**ICOS – Inducible T-cell costimulator in Homo sapiens [Q9Y6W8]**

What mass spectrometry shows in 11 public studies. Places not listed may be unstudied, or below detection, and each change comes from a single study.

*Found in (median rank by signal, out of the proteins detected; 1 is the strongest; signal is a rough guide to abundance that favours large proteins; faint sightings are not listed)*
• T cells [#1000 of 4000 (3 studies, 950 to 1400)]
• CD4+ CAR-T cells [#1500 of 5100 (1 study)]
• CD4+ T cells [#2600 of 7700 (2 studies, 1300 to 3900)]
• CD8+ T cells [#2000 of 2900 (1 study)]
• CD8+ CAR-T cells [#3400 of 6400 (1 study)]
• lymphoma cell lines [#5500 of 9100 (1 study)]

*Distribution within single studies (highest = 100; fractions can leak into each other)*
• DND-41 cells 100, ALL-SIL cells 66, MOLT-14 cells 63, PEER cells 62, down to REH cells 5

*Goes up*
• IL-2 expanded human MAIT cells isolated from blood and cultured; stimulation (anti-CD3/CD28, IL-12, IL-18, 18 h) vs IL-2 only: 4.9x (n=4)
• in vitro stimulated primary human T cells; chronic vs acute stimulation at day 8: 1.7x (n=3)

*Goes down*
• human CD4+ T cells infected in vitro with wild-type HIV-1; tazemetostat vs DMSO, wild-type HIV-1 infection: 2.8x (n=6)